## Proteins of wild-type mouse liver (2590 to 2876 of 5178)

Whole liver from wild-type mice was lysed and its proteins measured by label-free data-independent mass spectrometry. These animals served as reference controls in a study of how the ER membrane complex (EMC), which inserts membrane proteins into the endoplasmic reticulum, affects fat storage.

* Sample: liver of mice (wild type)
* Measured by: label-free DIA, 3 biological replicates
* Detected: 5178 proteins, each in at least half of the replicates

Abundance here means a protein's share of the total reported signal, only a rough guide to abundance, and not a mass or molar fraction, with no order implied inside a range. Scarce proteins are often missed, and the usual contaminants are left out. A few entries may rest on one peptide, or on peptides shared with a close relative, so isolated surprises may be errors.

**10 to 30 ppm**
* Acbd3 [Q8BMP6]
* Actr1b [Q8R5C5]
* Acyp2 [P56375]
* Adck5 [Q80V03]
* Ado [Q6PDY2]
* Adprs [Q8CG72]
* Adtrp [Q8C138]
* Afg1l [Q3V384]
* Agfg2 [Q80WC7]
* Aifm2 [Q8BUE4]
* Ankfy1 [Q810B6]
* Anp32e [P97822]
* Anxa3 [O35639]
* Apoa4 [P06728]
* Apoc4 [Q61268]
* Apom [Q9Z1R3]
* Arfgef2 [A2A5R2]
* Arhgap1 [Q5FWK3]
* Arhgdib [Q61599]
* Atg5 [Q99J83]
* Atp2b1/Atp2b4 [G5E829]
* Atp6v0a1 [Q9Z1G4]
* Atxn10 [P28658]
* Babam1 [Q3UI43]
* Babam2 [Q8K3W0]
* Baiap2l1 [Q9DBJ3]
* Bax [Q07813]
* C2cd2l [Q80X80]
* Capg [P24452]
* Casp7 [P97864]
* Cast [P51125]
* Ccar2 [Q8VDP4]
* Ccdc25 [Q78PG9]
* Cd302 [Q9DCG2]
* Cdc123 [Q8CII2]
* Cdc42bpb [Q7TT50]
* Cdc5l [Q6A068]
* Celsr3 [Q91ZI0]
* Cfb [P04186]
* Chd4 [Q6PDQ2]
* Chkb [O55229]
* Cmpk2 [Q3U5Q7]
* Col14a1 [Q80X19]
* Commd2 [Q8BXC6]
* Coq5 [Q9CXI0]
* Cpped1 [Q8BFS6]
* Cuta [Q9CQ89]
* Cyp4b1 [Q64462]
* Ddx42 [Q810A7]
* Des [P31001]
* Dhodh [O35435]
* Dmd [P11531]
* Dnajb6/Dnajb2 [O54946]
* Dnajc2 [P54103]
* Dnajc25 [A2ALW5]
* Efl1 [Q8C0D5]
* Eif2b1 [Q99LC8]
* Emc6 [Q9CQW0]
* Eml4 [Q3UMY5]
* Enpp1 [P06802]
* Eps15l1 [Q60902]
* Ergic3 [Q9CQE7]
* Erh [P84089]
* Erlin1 [Q91X78]
* Esrp2 [Q8K0G8]
* Esyt1 [Q3U7R1]
* Esyt2 [Q3TZZ7]
* F9 [P16294]
* Fadd [Q61160]
* Fam210b [Q9D8B6]
* Fbxo10 [Q7TQF2]
* Fbxo22 [Q78JE5]
* Fdft1 [P53798]
* Fitm2 [P59266]
* Fkbp15 [Q6P9Q6]
* Flot1 [O08917]
* Fmr1/Fxr2 [P35922]
* FRRS1 [Q8K385]
* Galns [Q571E4]
* Gapvd1 [Q6PAR5]
* Gfpt1 [P47856]
* Ggct [Q9D7X8]
* Gjb2 [Q00977]
* Golph3 [Q9CRA5]
* Gopc [Q8BH60]
* Gorasp1/Gorasp2 [Q91X51]
* Gprin3 [Q8BWS5]
* Gsn [P13020]
* Gtf2i [Q9ESZ8]
* Habp4 [Q9JKS5]
* Helz2 [E9QAM5]
* Herc4 [Q6PAV2]
* Hltf [Q6PCN7]
* Hmga1 [P17095]
* Hnf4a [P49698]
* Hpcal1 [P62748]
* Igf2r [Q07113]
* Igfbp7 [Q61581]
* Ighm [P01872]
* Il1r1 [P13504]
* Inhca [Q9DBD0]
* Insr [P15208]
* Iqgap1 [Q9JKF1]
* Itih4 [A6X935]
* Itm2b [O89051]
* Itsn1 [Q9Z0R4]
* Jchain [P01592]
* Kctd12 [Q6WVG3]
* Klc4 [Q9DBS5]
* Klkb1 [P26262]
* Ktn1 [Q61595]
* Lama3 [Q61789]
* Larp4b [Q6A0A2]
* Lbr [Q3U9G9]
* Letmd1 [Q924L1]
* Lgals8 [Q9JL15]
* Lipt2 [Q9D009]
* Lmf2 [Q8C3X8]
* Lsm8 [Q6ZWM4]
* Luc7l3 [Q5SUF2]
* Lzic [Q8K3C3]
* Man2b2 [O54782]
* Man2c1 [Q91W89]
* Map2k4 [P47809]
* Mmgt1 [Q8K273]
* Mob4 [Q6PEB6]
* Mov10 [P23249]
* Mrpl1 [Q99N96]
* Mrpl28 [Q9D1B9]
* Mrpl43 [Q99N89]
* Mrpl46 [Q9EQI8]
* Mrpl53 [Q9D1H8]
* Mrps18b [Q99N84]
* Mrps21 [P58059]
* Mrps7 [Q80X85]
* Mrto4 [Q9D0I8]
* Mta3/Mta2 [Q924K8]
* Mthfs [Q9D110]
* Mvd [Q99JF5]
* Mylk [Q6PDN3]
* Nadsyn1 [Q711T7]
* Nagk [Q9QZ08]
* Nars2 [Q8BGV0]
* Ndrg1 [Q62433]
* Nek7 [Q9ES74]
* Neu1 [O35657]
* Nfib [P97863]
* Nfic/Nfix/Nfib/… [P70255]
* Ngly1 [Q9JI78]
* Nlrx1 [Q3TL44]
* Nolc1 [E9Q5C9]
* Nubp2 [Q9R061]
* Nudcd1 [Q6PIP5]
* Nudcd2 [Q9CQ48]
* Nudt14 [Q9D142]
* Nup210 [Q9QY81]
* Orm1 [Q60590]
* Ig heavy chain V region AC38 205.12 (P06330)
* Pak3/Pak2 [Q61036]
* Palmd [Q9JHU2]
* Pank1/Pank3 [Q8K4K6]
* Parl [Q5XJY4]
* Pbsn [O08976]
* Pcdhb14 [Q6PB90]
* Pcmtd1 [P59913]
* Pex11g [Q6P6M5]
* Pex7 [P97865]
* Pfdn6 [Q03958]
* Pgm2 [Q7TSV4]
* Phf5a [P83870]
* Phkg2 [Q9DB30]
* Phldb2 [Q8K1N2]
* Pigk [Q9CXY9]
* Pigs [Q6PD26]
* Pla2g6 [P97819]
* Plbd2 [Q3TCN2]
* Plcg1 [Q62077]
* Plch1 [Q4KWH5]
* Pnn [O35691]
* Ppih [Q9D868]
* Ppm1f [Q8CGA0]
* Ppme1 [Q8BVQ5]
* Ppp2r2a/Ppp2r2c [Q6P1F6]
* Ppp4c [P97470]
* Prkacb [P68181]
* Prmt5 [Q8CIG8]
* Psmb10 [O35955]
* Psmg1 [Q9JK23]
* Psmg2 [Q9EST4]
* Ptgs1 [P22437]
* Ptprc [P06800]
* Ptprf/Ptprd [A2A8L5]
* Rab4a/Rab4b [P56371]
* Rabac1 [Q9Z0S9]
* Rad21 [Q61550]
* Ranbp2 [Q9ERU9]
* Rap2b/Rap2a/Rap2c [P61226]
* Rbks [Q8R1Q9]
* Rbm25 [B2RY56]
* Rdh10 [Q8VCH7]
* Reep5 [Q60870]
* Rhog [P84096]
* Rigi [Q6Q899]
* Rnf114 [Q9ET26]
* Rnf213 [E9Q555]
* Rpl22l1 [Q9D7S7]
* Rsl1d1 [Q8BVY0]
* Rufy1/Rufy3 [Q8BIJ7]
* Rufy3 [Q9D394]
* Sat2 [Q6P8J2]
* Scamp4 [Q9JKV5]
* Sco1 [Q5SUC9]
* Sco2 [Q8VCL2]
* Sdf2 [Q9DCT5]
* Serhl [Q9EPB5]
* Serping1 [P97290]
* Serpinh1 [P19324]
* Sf3b4 [Q8QZY9]
* Shfl [Q8CAK3]
* Shtn1 [Q8K2Q9]
* Slc12a7 [Q9WVL3]
* Slc25a44 [Q8BGF9]
* Slc25a51 [Q5HZI9]
* Slc27a4 [Q91VE0]
* Slc39a7 [Q31125]
* Slc4a1 [P04919]
* Smarcc2 [Q6PDG5]
* Smurf1 [Q9CUN6]
* Snf8 [Q9CZ28]
* Snrnp35 [Q9D384]
* Snta1/Sntb2/Sntb1 [Q61234]
* Snx6 [Q6P8X1]
* Spag9 [Q58A65]
* Sphk2 [Q9JIA7]
* Spryd7 [Q3TFQ1]
* Sqle [P52019]
* Sra1 [Q80VJ2]
* Srp19 [Q9D7A6]
* Srsf6 [Q3TWW8]
* Srxn1 [Q9D975]
* Stx7 [O70439]
* Stxbp3 [Q60770]
* Taok1/Taok3 [Q5F2E8]
* Tap1 [P21958]
* Tapbpl [Q8VD31]
* Tars2 [Q3UQ84]
* Tcerg1 [Q8CGF7]
* Tex2 [Q6ZPJ0]
* Tex264 [E9Q137]
* Thop1 [Q8C1A5]
* Timm29 [Q8BGX2]
* Timmdc1 [Q8BUY5]
* Tjp2 [Q9Z0U1]
* Tma7 [Q8K003]
* Tmem120a [Q8C1E7]
* Tmem126b [Q9D1R1]
* Tmem70 [Q921N7]
* Tmlhe [Q91ZE0]
* Tmtc3 [Q8BRH0]
* Tollip [Q9QZ06]
* Top2a/Top2b [Q01320]
* Top2b [Q64511]
* Tpd52 [Q62393]
* Trmt112 [Q9DCG9]
* Tspan4 [Q9DCK3]
* Tstd3 [Q9D0B5]
* Tymp [Q99N42]
* Uba2 [Q9Z1F9]
* Uba52 [P62984]
* Ube2g1 [P62254]
* Ube2j1 [Q9JJZ4]
* Ube4a [E9Q735]
* Ubp1 [Q811S7]
* Usp19 [Q3UJD6]
* Vamp3 [P63024]
* Vamp7 [P70280]
* Vamp8 [O70404]
* Vbp1 [P61759]
* Vma21 [Q78T54]
* Vps36 [Q91XD6]
* Wdr13 [Q91V09]
* Wdr45 [Q91VM3]
* Wdr5 [P61965]
* Yes1 [Q04736]
* Yme1l1 [O88967]
* Zc3h15 [Q3TIV5]
* Zswim8 [Q3UHH1]